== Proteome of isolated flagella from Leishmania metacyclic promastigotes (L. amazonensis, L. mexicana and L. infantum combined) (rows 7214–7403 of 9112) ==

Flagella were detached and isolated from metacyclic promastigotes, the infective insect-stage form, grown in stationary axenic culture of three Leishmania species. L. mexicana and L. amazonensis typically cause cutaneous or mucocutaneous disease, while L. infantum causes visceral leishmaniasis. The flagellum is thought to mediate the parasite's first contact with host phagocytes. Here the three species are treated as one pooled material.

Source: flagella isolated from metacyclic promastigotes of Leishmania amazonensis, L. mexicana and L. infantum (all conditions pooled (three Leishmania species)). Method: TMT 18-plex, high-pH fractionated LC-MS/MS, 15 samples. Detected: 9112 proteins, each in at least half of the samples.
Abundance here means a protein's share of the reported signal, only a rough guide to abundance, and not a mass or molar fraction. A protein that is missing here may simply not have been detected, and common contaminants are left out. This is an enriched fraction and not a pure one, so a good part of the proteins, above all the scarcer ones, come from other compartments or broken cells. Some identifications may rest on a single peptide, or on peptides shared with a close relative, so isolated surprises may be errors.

{"rank": 7214, "gene": "LDHU3_29.3400", "protein id": "A0A6J8FKX3", "description": "Hypothetical_protein_conserved", "share (ppm)": 6}
{"rank": 7215, "gene": "LMXM_25_0180", "protein id": "E9AX94", "description": "DRBM domain-containing protein", "share (ppm)": 6}
{"rank": 7216, "gene": "LMJF_32_0350", "protein id": "Q4Q5Q0", "description": "Uncharacterized protein", "share (ppm)": 6}
{"rank": 7217, "gene": "LdCL_190014700", "protein id": "A0A3S7WVE0", "description": "FYVE zinc finger containing protein, putative", "share (ppm)": 6}
{"rank": 7218, "gene": "CGC21_36035", "protein id": "E9BM06", "description": "TOG domain-containing protein", "share (ppm)": 6}
{"rank": 7219, "gene": "LINJ_03_0960", "protein id": "A4HRY4", "description": "Putative elongation initiation factor 2 alpha subunit", "share (ppm)": 6}
{"rank": 7220, "gene": "LMXM_14_0090", "protein id": "E9APK3", "description": "J domain-containing protein", "share (ppm)": 6}
{"rank": 7221, "gene": "LMXM_33_3810", "protein id": "E9B5H3", "description": "Uncharacterized protein", "share (ppm)": 6}
{"rank": 7222, "gene": "LMXM_36_3360", "protein id": "E9ATB5", "description": "Bromo domain-containing protein", "share (ppm)": 6}
{"rank": 7223, "gene": "CGC20_2310", "protein id": "A0A504XT48", "description": "Importin-beta N-terminal domain family protein", "share (ppm)": 6}
{"rank": 7224, "gene": "LINJ_29_2320", "protein id": "A4I4T0", "description": "U2A'/phosphoprotein 32 family A C-terminal domain-containing protein", "share (ppm)": 6}
{"rank": 7225, "gene": "LPMP_350580", "protein id": "A0A088SK68", "description": "Uncharacterized protein", "share (ppm)": 6}
{"rank": 7226, "gene": "LtaPh_2801400", "protein id": "A0A640KJP4", "description": "Pantothenate kinase subunit, putative", "share (ppm)": 6}
{"rank": 7227, "gene": "LMXM_13_0940", "protein id": "E9APB8", "description": "tRNA (guanine(26)-N(2))-dimethyltransferase", "share (ppm)": 6}
{"rank": 7228, "gene": "LMXM_15_0080", "protein id": "E9AQ05", "description": "Ribosomal protein S23 mitochondrial conserved domain-containing protein", "share (ppm)": 6}
{"rank": 7229, "gene": "LINF_250023600", "protein id": "A0A6L0XFT4", "description": "Leucine-rich_repeat/Leucine_Rich_repeats_(2_copies)_-_putative", "share (ppm)": 6}
{"rank": 7230, "gene": "LSCM4_07986", "protein id": "A0A836H440", "description": "AAA+ ATPase domain-containing protein", "share (ppm)": 6}
{"rank": 7231, "gene": "CGC21_14665", "protein id": "A0A3Q8IGH4", "description": "Alpha-kinase family protein", "share (ppm)": 6}
{"rank": 7232, "gene": "LDHU3_07.1130", "protein id": "A0A6J8F4A1", "description": "Hypothetical_protein_conserved", "share (ppm)": 6}
{"rank": 7233, "gene": "LMXM_01_0710", "protein id": "E9AJF8", "description": "NEDD8-activating enzyme E1 catalytic subunit", "share (ppm)": 5.9}
{"rank": 7234, "gene": "CGC20_17865", "protein id": "A0A504XR00", "description": "SAP domain-containing protein", "share (ppm)": 5.9}
{"rank": 7235, "gene": "LMJF_10_0800", "protein id": "Q4QHD4", "description": "Uncharacterized protein", "share (ppm)": 5.9}
{"rank": 7236, "gene": "LSCM4_03769", "protein id": "A0A836HBE0", "description": "Mitochondrial RNA binding protein", "share (ppm)": 5.9}
{"rank": 7237, "gene": "LtaPh_3005600", "protein id": "A0A640KNN7", "description": "Uncharacterized protein", "share (ppm)": 5.9}
{"rank": 7238, "gene": "LMXM_30_1590", "protein id": "E9B1V9", "description": "Uncharacterized protein", "share (ppm)": 5.9}
{"rank": 7239, "gene": "LMXM_22_0940", "protein id": "E9AVS6", "description": "AAA+ ATPase domain-containing protein", "share (ppm)": 5.9}
{"rank": 7240, "gene": "LMXM_23_0630", "protein id": "E9AW78", "description": "Exocyst complex component Sec10-like alpha-helical bundle domain-containing protein", "share (ppm)": 5.9}
{"rank": 7241, "gene": "LINF_150009400", "protein id": "A0A6L0WSX6", "description": "Hypothetical_protein_-_conserved", "share (ppm)": 5.9}
{"rank": 7242, "gene": "LMXM_20_0400", "protein id": "E9AUI4", "description": "TFIIH basal transcription factor subunit", "share (ppm)": 5.9}
{"rank": 7243, "gene": "GH5_01697", "protein id": "A0A836I5P3", "description": "Uncharacterized protein", "share (ppm)": 5.9}
{"rank": 7244, "gene": "CGC21_2965", "protein id": "A0A504XUR3", "description": "Uncharacterized protein", "share (ppm)": 5.9}
{"rank": 7245, "gene": "LdCL_090022700", "protein id": "A0A3Q8IH29", "description": "Uncharacterized protein", "share (ppm)": 5.9}
{"rank": 7246, "gene": "LMJF_35_2730", "protein id": "E9AF97", "description": "short-chain 2-methylacyl-CoA dehydrogenase", "share (ppm)": 5.9}
{"rank": 7247, "gene": "LINF_320029200", "protein id": "A0A6L0XP47", "description": "Hypothetical_protein_-_conserved", "share (ppm)": 5.9}
{"rank": 7248, "gene": "LINF_300012900", "protein id": "A0A6L0XKX6", "description": "4-methyl-5(Beta-hydroxyethyl )-thiazole_monophosphate_synthesis_protein_-_putative", "share (ppm)": 5.9}
{"rank": 7249, "gene": "GH5_02010", "protein id": "A0A836HKJ1", "description": "Uncharacterized protein", "share (ppm)": 5.9}
{"rank": 7250, "gene": "GH5_01230", "protein id": "A0A836IDD6", "description": "Uncharacterized protein", "share (ppm)": 5.9}
{"rank": 7251, "gene": "LDBPK_170240", "protein id": "E9BD45", "description": "Uncharacterized protein", "share (ppm)": 5.9}
{"rank": 7252, "gene": "CGC21_26025", "protein id": "A0A504WTW6", "description": "Leucine Rich repeat family protein", "share (ppm)": 5.9}
{"rank": 7253, "gene": "JIQ42_03632", "protein id": "A0A836IKR2", "description": "EF-hand domain-containing protein", "share (ppm)": 5.9}
{"rank": 7254, "gene": "LMJF_11_0990", "protein id": "Q4QGY0", "description": "Adaptin-related protein-like protein", "share (ppm)": 5.9}
{"rank": 7255, "gene": "LINF_200007400", "protein id": "A0A6L0XB85", "description": "Transmembrane_protein_-_putative", "share (ppm)": 5.9}
{"rank": 7256, "gene": "LMXM_25_0370", "protein id": "E9AXB4", "description": "Fcf2 pre-rRNA processing C-terminal domain-containing protein", "share (ppm)": 5.9}
{"rank": 7257, "gene": "CGC20_12295", "protein id": "A0A504X7E2", "description": "RNA recognition motif family protein", "share (ppm)": 5.9}
{"rank": 7258, "gene": "LMJF_21_0970", "protein id": "Q4QC99", "description": "SET domain-containing protein", "share (ppm)": 5.9}
{"rank": 7259, "gene": "LBRM_24_0480", "protein id": "A4HDA4", "description": "Hypothetical predicted transmembrane protein", "share (ppm)": 5.9}
{"rank": 7260, "gene": "LMXM_02_0420", "protein id": "E9AJK5", "description": "PSI domain-containing protein", "share (ppm)": 5.9}
{"rank": 7261, "gene": "LINJ_28_0700", "protein id": "A4I3E0", "description": "Uncharacterized protein", "share (ppm)": 5.9}
{"rank": 7262, "gene": "LMJF_02_0310", "protein id": "E9ACA6", "description": "Soluble NSF attachment protein, SNAP family protein", "share (ppm)": 5.9}
{"rank": 7263, "gene": "LMXM_36_6900", "protein id": "E9AUC6", "description": "Leucine-rich repeat protein", "share (ppm)": 5.9}
{"rank": 7264, "gene": "TOR3", "protein id": "A4HBB5", "description": "non-specific serine/threonine protein kinase", "share (ppm)": 5.9}
{"rank": 7265, "gene": "O60951", "protein id": "O60951", "description": "Glutamate--cysteine ligase", "share (ppm)": 5.9}
{"rank": 7266, "gene": "LMXM_08_29_0790", "protein id": "E9ALZ9", "description": "Uncharacterized protein", "share (ppm)": 5.8}
{"rank": 7267, "gene": "LMXM_25_0890", "protein id": "E9AXG7", "description": "Large ribosomal subunit protein uL23m", "share (ppm)": 5.8}
{"rank": 7268, "gene": "nsnh", "protein id": "Q6QMH7", "description": "Nonspecific nucleoside hydrolase", "share (ppm)": 5.8}
{"rank": 7269, "gene": "LMJF_11_1320", "protein id": "Q4QGV0", "description": "Uncharacterized protein", "share (ppm)": 5.8}
{"rank": 7270, "gene": "LSCM1_05035", "protein id": "A0A836H1H4", "description": "GOLD domain-containing protein", "share (ppm)": 5.8}
{"rank": 7271, "gene": "LgM4147LRVhigh.35.02240.00040", "protein id": "A0A1E1J796", "description": "BILBO1 N-terminal domain-containing protein", "share (ppm)": 5.8}
{"rank": 7272, "gene": "LMXM_36_0200", "protein id": "E9ASD7", "description": "Mitochondrial inner membrane signal peptidase,putative", "share (ppm)": 5.8}
{"rank": 7273, "gene": "CUR178_04384", "protein id": "A0A836KG60", "description": "Saccharopine dehydrogenase NADP binding domain-containing protein", "share (ppm)": 5.8}
{"rank": 7274, "gene": "CUR178_07501", "protein id": "A0A836GPR5", "description": "Lanosterol synthase", "share (ppm)": 5.8}
{"rank": 7275, "gene": "LINF_330018000", "protein id": "A0A6L0XMM9", "description": "Hypothetical_protein_-_conserved", "share (ppm)": 5.8}
{"rank": 7276, "gene": "LMXM_08_29_0050", "protein id": "E9AM74", "description": "CCZ1/INTU/HSP4 first Longin domain-containing protein", "share (ppm)": 5.8}
{"rank": 7277, "gene": "LMXM_16_0150", "protein id": "E9AQH2", "description": "Uncharacterized protein", "share (ppm)": 5.8}
{"rank": 7278, "gene": "LtaPh_3228600", "protein id": "A0A640KVR9", "description": "Amino acid transporter, putative", "share (ppm)": 5.8}
{"rank": 7279, "gene": "LMXM_06_0590", "protein id": "E9AKT8", "description": "Protein kinase domain-containing protein", "share (ppm)": 5.8}
{"rank": 7280, "gene": "LINJ_36_6910", "protein id": "E9AHZ2", "description": "Uncharacterized protein", "share (ppm)": 5.8}
{"rank": 7281, "gene": "LtaPh_3012100", "protein id": "A0A640KNS5", "description": "Drev methyltransferase, putative", "share (ppm)": 5.8}
{"rank": 7282, "gene": "LMXM_27_0230", "protein id": "E9AYS5", "description": "Uncharacterized protein", "share (ppm)": 5.8}
{"rank": 7283, "gene": "LDBPK_260150", "protein id": "E9BI28", "description": "60S ribosomal protein L7, putative", "share (ppm)": 5.8}
{"rank": 7284, "gene": "LtaPh_1712700", "protein id": "A0A640KEP7", "description": "Uncharacterized protein", "share (ppm)": 5.8}
{"rank": 7285, "gene": "LMXM_01_0590", "protein id": "E9AJE6", "description": "RNA ligase (ATP)", "share (ppm)": 5.8}
{"rank": 7286, "gene": "CGC21_18220", "protein id": "E9BB72", "description": "FAM91 C-terminus family protein", "share (ppm)": 5.8}
{"rank": 7287, "gene": "LDHU3_09.0630", "protein id": "A0A6J8F4V8", "description": "Hypothetical_protein_conserved", "share (ppm)": 5.8}
{"rank": 7288, "gene": "LBRM2904_34.1360", "protein id": "A0A3P3ZGN1", "description": "Choline/ethanolamine_kinase", "share (ppm)": 5.8}
{"rank": 7289, "gene": "LINF_340010400", "protein id": "A0A381MSW6", "description": "Amastin_surface_glycoprotein_-_putative", "share (ppm)": 5.8}
{"rank": 7290, "gene": "putative", "protein id": "A4HRS7", "description": "ATP-binding cassette protein subfamily F, member 1", "share (ppm)": 5.8}
{"rank": 7291, "gene": "CGC21_12515", "protein id": "A0A3Q8IJS5", "description": "IQ calmodulin-binding motif family protein", "share (ppm)": 5.8}
{"rank": 7292, "gene": "CGC20_24440", "protein id": "A0A3S5H5H3", "description": "Hypothetical_protein_conserved", "share (ppm)": 5.8}
{"rank": 7293, "gene": "LINF_080015800", "protein id": "A0A6L0WTH3", "description": "Hypothetical_protein", "share (ppm)": 5.8}
{"rank": 7294, "gene": "CUR178_01718", "protein id": "A0A836FTB0", "description": "Cytoplasmic dynein 2 heavy chain 1", "share (ppm)": 5.8}
{"rank": 7295, "gene": "LMXM_03_0040", "protein id": "E9AJP0", "description": "2-aminoethylphosphonate:pyruvateaminotransferas e-like protein", "share (ppm)": 5.7}
{"rank": 7296, "gene": "LMXM_34_0550", "protein id": "E9B5T6", "description": "Proteophosphoglycan ppg1", "share (ppm)": 5.7}
{"rank": 7297, "gene": "LSCM4_03516", "protein id": "A0A836KEN1", "description": "Peroxin-7", "share (ppm)": 5.7}
{"rank": 7298, "gene": "LMXM_27_1320", "protein id": "E9AZ38", "description": "JmjC domain-containing protein", "share (ppm)": 5.7}
{"rank": 7299, "gene": "LdCL_270020400", "protein id": "A0A3S7X0Q5", "description": "CBF/Mak21 family, putative", "share (ppm)": 5.7}
{"rank": 7300, "gene": "LMXM_18_1340", "protein id": "E9ARR8", "description": "C3H1-type domain-containing protein", "share (ppm)": 5.7}
{"rank": 7301, "gene": "LinJ_34_4340", "protein id": "A4IAM2", "description": "Amastin-like surface protein, putative", "share (ppm)": 5.7}
{"rank": 7302, "gene": "LMXM_07_0780", "protein id": "E9AL93", "description": "Uncharacterized protein", "share (ppm)": 5.7}
{"rank": 7303, "gene": "LMXM_25_1560", "protein id": "E9AXN6", "description": "Protein kinase domain-containing protein", "share (ppm)": 5.7}
{"rank": 7304, "gene": "LSCM4_04949", "protein id": "A0A836H0Y0", "description": "FYVE-type domain-containing protein", "share (ppm)": 5.7}
{"rank": 7305, "gene": "LDBPK_292470", "protein id": "E9BL44", "description": "aspartyl aminopeptidase", "share (ppm)": 5.7}
{"rank": 7306, "gene": "LtaPh_1810300", "protein id": "A0A640KDP6", "description": "Putative 5-oxoprolinase, putative", "share (ppm)": 5.7}
{"rank": 7307, "gene": "JIQ42_07268", "protein id": "A0A836LHT9", "description": "Elongation factor 1-alpha", "share (ppm)": 5.7}
{"rank": 7308, "gene": "LSCM1_07382", "protein id": "A0A836KT22", "description": "Uncharacterized protein", "share (ppm)": 5.7}
{"rank": 7309, "gene": "LINJ_17_1520", "protein id": "A4HXL8", "description": "Ubiquitin thioesterase", "share (ppm)": 5.7}
{"rank": 7310, "gene": "CGC20_22605", "protein id": "A0A504Y6I3", "description": "Uncharacterized protein", "share (ppm)": 5.7}
{"rank": 7311, "gene": "LDHU3_23.0710", "protein id": "A0A6J8FF49", "description": "Trypanothione_synthetase_putative/GeneDB:LmjF.23. 0460", "share (ppm)": 5.7}
{"rank": 7312, "gene": "LINF_320026100", "protein id": "A0A6L0XLS7", "description": "Enriched_in_surface-labeled_proteome_protein_16", "share (ppm)": 5.7}
{"rank": 7313, "gene": "LINJ_05_0900", "protein id": "A4HSL2", "description": "Surface antigen-like protein", "share (ppm)": 5.7}
{"rank": 7314, "gene": "LDBPK_130770", "protein id": "E9BBF1", "description": "C3H1-type domain-containing protein", "share (ppm)": 5.7}
{"rank": 7315, "gene": "LMXM_32_2290", "protein id": "E9B468", "description": "mitogen-activated protein kinase kinase", "share (ppm)": 5.7}
{"rank": 7316, "gene": "LtaPh_3666000", "protein id": "A0A640KVQ9", "description": "Ribosome biogenesis protein NSA2 homolog", "share (ppm)": 5.7}
{"rank": 7317, "gene": "LDBPK_230950", "protein id": "E9BGB4", "description": "DUF676 domain-containing protein", "share (ppm)": 5.7}
{"rank": 7318, "gene": "LMXM_07_0410", "protein id": "E9AL52", "description": "SAPK-interacting protein 1 Pleckstrin-homology domain-containing protein", "share (ppm)": 5.7}
{"rank": 7319, "gene": "LBRM_24_0140", "protein id": "A4HD72", "description": "Glycosomal membrane like protein", "share (ppm)": 5.7}
{"rank": 7320, "gene": "LSCM1_06580", "protein id": "A0A836HNR3", "description": "Uncharacterized protein", "share (ppm)": 5.7}
{"rank": 7321, "gene": "LMJF_32_3290", "protein id": "Q4Q4U3", "description": "Transmembrane protein", "share (ppm)": 5.7}
{"rank": 7322, "gene": "LINF_300011000", "protein id": "A0A6L0XPG6", "description": "Ciliary_BBSome_complex_subunit_2_-_N-terminal /Ciliary_BBSome_complex_subunit_2_-_middle_region /Ciliary_BBSome_complex_subunit_2_-_C-terminal_-_putative", "share (ppm)": 5.7}
{"rank": 7323, "gene": "CUR178_07390", "protein id": "A0A836KQX5", "description": "Histone H2A/H2B/H3 domain-containing protein", "share (ppm)": 5.7}
{"rank": 7324, "gene": "LSCM4_07423", "protein id": "A0A836I109", "description": "Uncharacterized protein", "share (ppm)": 5.7}
{"rank": 7325, "gene": "LPMP_161530", "protein id": "A0A088RM77", "description": "Pentacotripeptide-repeat region of PRORP domain-containing protein", "share (ppm)": 5.7}
{"rank": 7326, "gene": "CGC21_4570", "protein id": "A0A504XF04", "description": "Amino acid permease family protein", "share (ppm)": 5.7}
{"rank": 7327, "gene": "LSCM1_04212", "protein id": "A0A836HGP3", "description": "Flagellar attachment zone protein 1 conserved domain-containing protein", "share (ppm)": 5.7}
{"rank": 7328, "gene": "LMXM_22_1490", "protein id": "E9AVY1", "description": "Putative Serine-threonin protein phosphatase", "share (ppm)": 5.7}
{"rank": 7329, "gene": "LMXM_14_0020", "protein id": "E9APJ6", "description": "Putative phosphatidylinositol 3-kinase", "share (ppm)": 5.6}
{"rank": 7330, "gene": "LMXM_34_2110", "protein id": "E9B689", "description": "Uncharacterized protein", "share (ppm)": 5.6}
{"rank": 7331, "gene": "LMJF_28_1250", "protein id": "Q4Q8E1", "description": "BILBO1 N-terminal domain-containing protein", "share (ppm)": 5.6}
{"rank": 7332, "gene": "LdCL_360039900", "protein id": "A0A3S7XBA8", "description": "CobW/HypB/UreG, nucleotide-binding domain containing protein, putative", "share (ppm)": 5.6}
{"rank": 7333, "gene": "CGC20_25880", "protein id": "A0A504XQS1", "description": "Protein kinase domain family protein", "share (ppm)": 5.6}
{"rank": 7334, "gene": "LDBPK_312040", "protein id": "E9BMX6", "description": "Leishmanolysin", "share (ppm)": 5.6}
{"rank": 7335, "gene": "LINJ_25_1110", "protein id": "A4I1E9", "description": "Uncharacterized protein", "share (ppm)": 5.6}
{"rank": 7336, "gene": "CGC21_33435", "protein id": "A0A504X811", "description": "DUF155 domain-containing protein", "share (ppm)": 5.6}
{"rank": 7337, "gene": "LMXM_28_0200", "protein id": "E9AZI1", "description": "Aminotransferase class V domain-containing protein", "share (ppm)": 5.6}
{"rank": 7338, "gene": "LBRM2904_35.7640", "protein id": "A0A3P3ZJV5", "description": "PSP1 C-terminal conserved region containing protein", "share (ppm)": 5.6}
{"rank": 7339, "gene": "LdCL_330021500", "protein id": "A0A3Q8IHS8", "description": "Protein kinase, putative", "share (ppm)": 5.6}
{"rank": 7340, "gene": "LMXM_25_0040", "protein id": "E9AXY2", "description": "Uncharacterized protein", "share (ppm)": 5.6}
{"rank": 7341, "gene": "LBRM2904_21.1850", "protein id": "A0A3P3Z6M3", "description": "Hypothetical_protein", "share (ppm)": 5.6}
{"rank": 7342, "gene": "JIQ42_04345", "protein id": "A0A836IGS9", "description": "Dynein heavy chain", "share (ppm)": 5.6}
{"rank": 7343, "gene": "LINJ_35_5100", "protein id": "A4IC31", "description": "Uncharacterized protein", "share (ppm)": 5.6}
{"rank": 7344, "gene": "LMXM_09_0020", "protein id": "E9AMK3", "description": "Uncharacterized protein", "share (ppm)": 5.6}
{"rank": 7345, "gene": "LINF_260014700", "protein id": "A0A6L0XFN9", "description": "non-specific serine/threonine protein kinase", "share (ppm)": 5.6}
{"rank": 7346, "gene": "LINJ_34_2200", "protein id": "A4IA01", "description": "DNAj-like protein", "share (ppm)": 5.6}
{"rank": 7347, "gene": "LMXM_29_1150", "protein id": "E9B0P4", "description": "MI domain-containing protein", "share (ppm)": 5.6}
{"rank": 7348, "gene": "LMXM_17_0050", "protein id": "E9ARC7", "description": "Uncharacterized protein", "share (ppm)": 5.6}
{"rank": 7349, "gene": "LSCM1_06189", "protein id": "A0A836KWC4", "description": "Histone H2B", "share (ppm)": 5.6}
{"rank": 7350, "gene": "LMJF_24_1470", "protein id": "Q4QAI4", "description": "Uncharacterized protein", "share (ppm)": 5.6}
{"rank": 7351, "gene": "LMXM_30_2450", "protein id": "E9B245", "description": "AP2/ERF domain-containing protein", "share (ppm)": 5.6}
{"rank": 7352, "gene": "CGC21_4170", "protein id": "E9BDD3", "description": "Glycosyltransferase (GlcNAc) family protein", "share (ppm)": 5.6}
{"rank": 7353, "gene": "CGC20_13055", "protein id": "A0A504WUU9", "description": "Uncharacterized protein", "share (ppm)": 5.6}
{"rank": 7354, "gene": "CGC21_10625", "protein id": "E9B9B9", "description": "peptide-methionine (S)-S-oxide reductase", "share (ppm)": 5.6}
{"rank": 7355, "gene": "LMXM_06_1080", "protein id": "E9AKY7", "description": "TNase-like domain-containing protein", "share (ppm)": 5.6}
{"rank": 7356, "gene": "LBRM_27_0340", "protein id": "A4HFF1", "description": "Translin-associated factor X-interacting protein 1 N-terminal domain-containing protein", "share (ppm)": 5.6}
{"rank": 7357, "gene": "CGC21_24940", "protein id": "E9BCT8", "description": "JAB1/Mov34/MPN/PAD-1 ubiquitin protease family protein", "share (ppm)": 5.6}
{"rank": 7358, "gene": "LMXM_36_0280", "protein id": "E9ASE5", "description": "TFIIS central domain-containing protein", "share (ppm)": 5.6}
{"rank": 7359, "gene": "LdCL_340044700", "protein id": "A0A3S7X8D9", "description": "Serine palmitoyltransferase-like protein", "share (ppm)": 5.6}
{"rank": 7360, "gene": "LMXM_33_2800", "protein id": "E9B571", "description": "Putative tuzin", "share (ppm)": 5.6}
{"rank": 7361, "gene": "LMXM_28_1950", "protein id": "E9B014", "description": "Putative X-pro, dipeptidyl-peptidase,serine peptidase,Clan SC, family S15", "share (ppm)": 5.6}
{"rank": 7362, "gene": "CUR178_05915", "protein id": "A0A836HAW8", "description": "PsbP C-terminal domain-containing protein", "share (ppm)": 5.6}
{"rank": 7363, "gene": "LMXM_24_1260", "protein id": "E9AWW8", "description": "Amastin-like surface protein-like protein", "share (ppm)": 5.6}
{"rank": 7364, "gene": "LMXM_05_0660", "protein id": "E9AKH2", "description": "Nitroreductase-like protein", "share (ppm)": 5.6}
{"rank": 7365, "gene": "LdCL_240021500", "protein id": "A0A3S7WYI1", "description": "RNA binding protein, putative", "share (ppm)": 5.5}
{"rank": 7366, "gene": "LDBPK_353740", "protein id": "E9BSP5", "description": "Peroxisomal biogenesis factor 11 (PEX11) family protein", "share (ppm)": 5.5}
{"rank": 7367, "gene": "LINF_290022500", "protein id": "A0A6L0XJ24", "description": "XPC-binding_domain/UBA/TS-N_domain_containing_protein_-_putative", "share (ppm)": 5.5}
{"rank": 7368, "gene": "LMXM_15_0660", "protein id": "E9AQ64", "description": "Uncharacterized protein", "share (ppm)": 5.5}
{"rank": 7369, "gene": "LtaPh_0902600", "protein id": "A0A640KB76", "description": "G10 protein", "share (ppm)": 5.5}
{"rank": 7370, "gene": "LMJF_10_1290", "protein id": "Q4QH83", "description": "Glycosyl hydrolase-like protein", "share (ppm)": 5.5}
{"rank": 7371, "gene": "LSCM4_02376", "protein id": "A0A836KKF9", "description": "Paraflagellar rod component", "share (ppm)": 5.5}
{"rank": 7372, "gene": "LtaPh_3102500", "protein id": "A0A640KNF4", "description": "Coiled-coil domain-containing protein 39", "share (ppm)": 5.5}
{"rank": 7373, "gene": "LMJF_02_0040", "protein id": "E9AC78", "description": "Metallo-peptidase, Clan MG, Family M24", "share (ppm)": 5.5}
{"rank": 7374, "gene": "LMXM_34_3690", "protein id": "E9B6P7", "description": "Glycosomal membrane protein", "share (ppm)": 5.5}
{"rank": 7375, "gene": "LPMP_090500", "protein id": "A0A088S3A0", "description": "Phospholipid/glycerol acyltransferase domain-containing protein", "share (ppm)": 5.5}
{"rank": 7376, "gene": "LtaPh_3130300", "protein id": "A0A640KQ98", "description": "DNA-directed RNA polymerase subunit", "share (ppm)": 5.5}
{"rank": 7377, "gene": "LMXM_26_1860", "protein id": "E9AYG6", "description": "Uncharacterized protein", "share (ppm)": 5.5}
{"rank": 7378, "gene": "Q0QW09", "protein id": "Q0QW09", "description": "Malate dehydrogenase", "share (ppm)": 5.5}
{"rank": 7379, "gene": "LMXM_05_0860", "protein id": "E9AKJ2", "description": "Uncharacterized protein", "share (ppm)": 5.5}
{"rank": 7380, "gene": "LMXM_36_1740", "protein id": "E9ASU6", "description": "Uncharacterized protein", "share (ppm)": 5.5}
{"rank": 7381, "gene": "LMXM_09_0030", "protein id": "E9AMK4", "description": "Peroxisomal biogenesis factor 11 (PEX11)", "share (ppm)": 5.5}
{"rank": 7382, "gene": "LINJ_28_2600", "protein id": "A4I3X3", "description": "Dihydrolipoamide acetyltransferase component of pyruvate dehydrogenase complex", "share (ppm)": 5.5}
{"rank": 7383, "gene": "LMJF_27_2340", "protein id": "E9ACV4", "description": "Sucrose-6-phosphate hydrolase", "share (ppm)": 5.5}
{"rank": 7384, "gene": "LMJF_35_1770", "protein id": "E9AEZ9", "description": "Uncharacterized protein", "share (ppm)": 5.5}
{"rank": 7385, "gene": "LDHU3_35.2510", "protein id": "A0A6J8FPM1", "description": "Hypothetical_protein_conserved", "share (ppm)": 5.5}
{"rank": 7386, "gene": "LDBPK_261090", "protein id": "E9BIC1", "description": "TROVE domain-containing protein", "share (ppm)": 5.5}
{"rank": 7387, "gene": "GH5_03989", "protein id": "A0A836LGJ5", "description": "Uncharacterized protein", "share (ppm)": 5.5}
{"rank": 7388, "gene": "LINF_340044700", "protein id": "A0A6L0XQX0", "description": "Protein_of_uncharacterized_function_(DUF501)_-_pu tative", "share (ppm)": 5.5}
{"rank": 7389, "gene": "LMXM_34_1350", "protein id": "E9B613", "description": "FeS cluster biogenesis domain-containing protein", "share (ppm)": 5.5}
{"rank": 7390, "gene": "LPMP_203930", "protein id": "A0A088RP64", "description": "Cytoplasmic dynein 2 heavy chain 1", "share (ppm)": 5.5}
{"rank": 7391, "gene": "CGC21_37490", "protein id": "A0A504Y7Z0", "description": "Uncharacterized protein", "share (ppm)": 5.5}
{"rank": 7392, "gene": "LMXM_08_29_0260", "protein id": "E9AM52", "description": "Tubulin-tyrosine ligase-like protein", "share (ppm)": 5.5}
{"rank": 7393, "gene": "LMXM_19_0530", "protein id": "E9AS05", "description": "Leucine-rich repeat protein (LRRP)", "share (ppm)": 5.5}
{"rank": 7394, "gene": "LMXM_01_0120", "protein id": "E9AJ98", "description": "Uncharacterized protein", "share (ppm)": 5.5}
{"rank": 7395, "gene": "LMXM_19_0740", "protein id": "E9AS26", "description": "Vacuolar protein-sorting-associated protein 36", "share (ppm)": 5.5}
{"rank": 7396, "gene": "CGC20_7090", "protein id": "A0A504X5F5", "description": "Clathrin heavy chain family protein", "share (ppm)": 5.5}
{"rank": 7397, "gene": "LtaPh_0708500", "protein id": "A0A640KAD4", "description": "Phosphoacetylglucosamine mutase", "share (ppm)": 5.5}
{"rank": 7398, "gene": "LSCM4_05804", "protein id": "A0A836KMG8", "description": "Plectin", "share (ppm)": 5.5}
{"rank": 7399, "gene": "LtaPh_2016700", "protein id": "A0A640KGN2", "description": "RNA ligase (ATP)", "share (ppm)": 5.5}
{"rank": 7400, "gene": "LINF_290014300", "protein id": "A0A6L0XIQ4", "description": "Hypothetical_protein_-_conserved", "share (ppm)": 5.5}
{"rank": 7401, "gene": "LtaPh_3547700", "protein id": "A0A640KTC4", "description": "peptidylprolyl isomerase", "share (ppm)": 5.5}
{"rank": 7402, "gene": "LMJF_34_4070", "protein id": "Q4Q2D4", "description": "Cyclic nucleotide-binding domain-containing protein", "share (ppm)": 5.5}
{"rank": 7403, "gene": "LSCM1_03970", "protein id": "A0A836KFW7", "description": "Protein mkt1", "share (ppm)": 5.5}